Fusobacterium nucleatum culture metabolites at 48 h versus 6 h in Gifu anaerobic medium

Fusobacterium nucleatum is an oral and gut anaerobe that ferments amino acids, notably glutamate, lysine and histidine, rather than sugars. It was grown in Gifu anaerobic medium. Whole cultures taken at 6 h and 48 h were compared by hydrophilic-interaction LC-MS.

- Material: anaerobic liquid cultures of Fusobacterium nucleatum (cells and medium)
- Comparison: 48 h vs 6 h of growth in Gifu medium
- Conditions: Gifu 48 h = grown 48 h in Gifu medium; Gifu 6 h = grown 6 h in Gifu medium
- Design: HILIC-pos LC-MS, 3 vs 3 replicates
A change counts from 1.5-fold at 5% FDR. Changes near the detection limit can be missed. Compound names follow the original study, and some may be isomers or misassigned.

Of 273 compounds tested, 18 were higher and 39 lower in “Gifu 48 h” than in “Gifu 6 h”.

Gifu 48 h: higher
metabolite	factor
N1-Methyl-2-pyridone-5-carboxamide	19x
Gln-Phe	5.6x
m-Coumaric acid	5.1x
N-Acetylphenylalanine	5x
N-Acetylarginine	4.8x
Cytosine	4.3x
His-Tyr	3.7x
Cyclohexylamine	3.7x
Ala-Trp	2.8x
Aminoisobutyric acid	2.5x
N-Acetylleucine	2.5x
Putrescine	2.1x
N-Acetylmethionine	1.8x
N-Acetyltryptophan	1.8x
N-Acetylglutamic acid	1.7x
1-Methylguanosine	1.6x
Inosine	1.5x
Deoxycytidine	1.5x

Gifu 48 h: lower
metabolite	factor
Glycerophosphocholine	250x
Glutamic acid	120x
Serine	78x
Histidine	75x
Lysine	43x
Ile-Lys	34x
N-Acetylhistidine	26x
Urocanic acid	25x
Val-Arg	22x
Asp-Val	21x
Threonine	21x
Val-Lys	20x
Phe-Arg	19x
Pterin	15x
Phe-Leu	4.7x
Phe-Phe	4.6x
Pyroglutamic acid	4.4x
Ser-Lys	4.4x
Arginyl-alanine	3.5x
Tridecylamine	3.4x
Lysyl-Glycine	3.3x
Arginyl-proline	3.1x
Thr-Arg	3x
Thr-Lys	2.7x
Asparaginyl-Lysine	2.5x
Gly-Arg	2.1x
Asparagine	2.1x
Alanyl-lysine	2x
Tyr-Met	1.9x
Lys-Gln	1.7x
Arg-Leu	1.7x
Tetradecylamine	1.7x
Glutamine	1.7x
Pro-Lys	1.7x
Trp-Phe	1.6x
Citrulline	1.5x
Arg-Phe	1.5x
Met-Ile	1.5x
His-Phe	1.5x

Glutamate, serine, histidine and lysine are strongly depleted, and urocanic acid from histidine breakdown declines too. Lysine- and arginine-containing dipeptides such as Ile-Lys, Val-Lys and Val-Arg also fall. Glycerophosphocholine shows the largest decrease, and several N-acetylated amino acids and putrescine increase.